# At1g50620, RING/FYVE/PHD zinc finger superfamily protein in Arabidopsis thaliana

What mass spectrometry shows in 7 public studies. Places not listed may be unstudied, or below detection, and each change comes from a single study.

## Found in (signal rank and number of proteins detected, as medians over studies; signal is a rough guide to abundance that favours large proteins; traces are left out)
- seedling; #3100 of 6300 (2 studies, 2100 to 4100)
- whole plant; #4800 of 10000 (1 study)

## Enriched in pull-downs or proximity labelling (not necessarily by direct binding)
- TRB1-GFP pull-down vs EDS1-GFP background control, in anti-GFP pull-downs from nuclei-enriched extracts of leaves of transgenic Arabidopsis thaliana plants: 2.5× (n=3)
- SWP73B-YFP pull-down vs YFP-only control, in anti-GFP pull-downs from three-week-old Arabidopsis thaliana plants: 8.8× (n=6)
- BSH-YFP pull-down vs YFP-only control, in anti-GFP pull-downs from three-week-old Arabidopsis thaliana plants: 18× (n=4)
- histone H2B-TurboID pull-down vs nuclear TurboID-YFP control, in biotin-labelled streptavidin pull-downs from transgenic Arabidopsis thaliana seedlings expressing nuclear TurboID-YFP: 2.5× (n=3)
- ACINUS ΔRSB-TurboID pull-down vs YFP-TurboID control, in streptavidin pull-downs from biotin-treated Arabidopsis thaliana seedlings expressing TurboID fusions: 3× (n=3)